## Serum organic acids and sugars in male race walkers immediately after a race walk versus before

Male student race-walking athletes gave serum fasting in the morning before a race walk and again immediately after finishing it. A targeted LC-MS/MS panel measured organic acids, ketone bodies, sugars and short-chain fatty acids. Endurance exercise draws on fat oxidation and ketone production.

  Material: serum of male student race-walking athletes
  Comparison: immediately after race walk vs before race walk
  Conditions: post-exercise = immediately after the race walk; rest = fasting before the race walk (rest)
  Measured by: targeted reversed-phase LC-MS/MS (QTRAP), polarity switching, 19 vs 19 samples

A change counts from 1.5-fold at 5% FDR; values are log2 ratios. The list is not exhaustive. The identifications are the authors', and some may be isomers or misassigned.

Of 63 compounds tested, 14 were higher and 1 lower in “post-exercise” than in “rest”.

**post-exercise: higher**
  3-Hydroxybutyric acid [+2.1, 19/19 agree]
  3-Hydroxysebacic acid [+1.5, 18/19 agree]
  Acetic acid [+1.2, 19/19 agree]
  Succinic acid [+1.1, 19/19 agree]
  Methylmalonic acid [+1.0, 16/19 agree]
  Glutaric acid [+0.8, 18/19 agree]
  2-Oxoadipic acid [+0.8, 18/19 agree]
  2-Oxobutanoic acid [+0.7, 17/19 agree]
  Glucuronic acid [+0.7, 19/19 agree]
  Acetoacetic acid [+0.7, 16/19 agree]
  Gluconic acid [+0.7, 18/19 agree]
  Malic acid [+0.7, 19/19 agree]
  2-Hydroxyglutaric acid [+0.6, 17/19 agree]
  2-Hydroxybutyric acid [+0.6, 17/19 agree]

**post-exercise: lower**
  Fructose [-1.0, 19/19 agree]

The ketone bodies 3-hydroxybutyric acid and acetoacetic acid rise, together with the citric acid cycle intermediates succinic and malic acid and with acetic acid, consistent with heavy fatty acid and ketone metabolism during prolonged exercise. Fructose falls. Fluid shifts during exercise can also concentrate serum modestly.